**LARP7, La-related protein 7 in Sus scrofa [A0A8W4FQ41]**

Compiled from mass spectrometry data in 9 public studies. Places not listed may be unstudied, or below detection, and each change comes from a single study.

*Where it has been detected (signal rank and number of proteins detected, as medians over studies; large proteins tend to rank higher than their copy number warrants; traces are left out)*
• pancreatic ductal organoids | rank 2400 of 8300 (1 study)
• peripheral blood mononuclear cells | rank 1500 of 2800 (1 study)
• granulosa cells | rank 2100 of 3700 (2 studies)
• longissimus dorsi muscle | rank 2800 of 5100 (1 study)
• pancreas | rank 3400 of 6500 (2 studies, 2500 to 4200)
• anterior pituitary cells | rank 3400 of 6400 (1 study)
• left atrium | rank 3600 of 5200 (1 study)

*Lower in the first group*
• longissimus dorsi muscle of small-body Lijiang pigs; 6 months vs 0 months old, small-body Lijiang pigs: quantified only in small 0 mo (n=3)